Plasmodium falciparum PF3D7_0108800 (Mitochondrial carrier protein, putative)

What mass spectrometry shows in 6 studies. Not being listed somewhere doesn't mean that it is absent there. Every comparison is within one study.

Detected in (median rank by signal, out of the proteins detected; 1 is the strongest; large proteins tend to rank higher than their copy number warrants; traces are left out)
• stage V gametocytes [#480 of 2300 (1 study)]
• gametocytes [#750 of 4300 (1 study)]
• cultured cells [#1800 of 3800 (2 studies, 1700 to 1900)]
• cultured cells (Plasmodium falciparum with Homo sapiens) [#1600 of 2600 (1 study)]
• asexual blood stage (Plasmodium falciparum with Homo sapiens) [#2500 of 5900 (1 study)]

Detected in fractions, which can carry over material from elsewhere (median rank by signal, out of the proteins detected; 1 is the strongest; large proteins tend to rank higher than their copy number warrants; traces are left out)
• gametocytes, 35-45% sucrose fraction [#320 of 1700 (1 study)]
• gametocytes, 45-60% sucrose fraction [#380 of 1700 (1 study)]